**G3NCW8 – Apolipoprotein A-IV a, Gasterosteus aculeatus**

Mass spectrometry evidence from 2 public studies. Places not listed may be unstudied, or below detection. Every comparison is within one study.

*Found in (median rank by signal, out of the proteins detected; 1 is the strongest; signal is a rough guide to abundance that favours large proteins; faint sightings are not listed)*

• body cavity fluid | #19 of 150 (1 study)
• body cavity fluid (Gasterosteus aculeatus with Schistocephalus solidus) | #32 of 180 (1 study)
• gill | #140 of 1200 (1 study)